== argF, Ornithine carbamoyltransferase, Rhizobium favelukesii [W6R7G1] ==

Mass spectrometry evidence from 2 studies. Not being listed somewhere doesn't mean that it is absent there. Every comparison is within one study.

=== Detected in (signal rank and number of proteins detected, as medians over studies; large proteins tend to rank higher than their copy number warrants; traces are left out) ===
• cultured cells [#590 of 3300 (1 study)]

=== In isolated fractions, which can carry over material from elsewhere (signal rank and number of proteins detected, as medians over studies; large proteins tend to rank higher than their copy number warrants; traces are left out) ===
• cultured cells, cytosol [#480 of 1800 (1 study)]
• cultured cells, membranes [#640 of 2800 (1 study)]